**Phenolic compounds in young leaves of apple (Malus domestica), positive-mode targeted panel**

Young, expanding leaves of apple trees grown in a germplasm collection were extracted in aqueous methanol and profiled by targeted LC-MS/MS with multiple reaction monitoring. The positive-ion panel measures flavonols such as quercetin, kaempferol and isorhamnetin with their sugar conjugates, plus hydroquinone, the precursor of the glucoside arbutin.

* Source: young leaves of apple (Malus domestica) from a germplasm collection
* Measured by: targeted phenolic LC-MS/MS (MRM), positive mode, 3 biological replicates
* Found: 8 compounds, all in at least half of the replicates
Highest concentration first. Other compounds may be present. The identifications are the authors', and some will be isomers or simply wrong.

rank,molecule,detected in
1,Quercetin 3'-O-rhamnoside,3/3
2,Quercetin 3'-O-galactoside,3/3
3,Quercetin 3'-O-glucoside,3/3
4,Kaempferol 3'-O-rutinoside,3/3
5,Quercetin,2/3
6,Kaempferol 3'-O-glucoside,3/3
7,Laricitrin,2/3
8,Isorhamnetin 3'-O-glucoside,3/3

Quercetin rhamnoside, galactoside and glucoside lead the list, and free quercetin and kaempferol rutinoside are also present.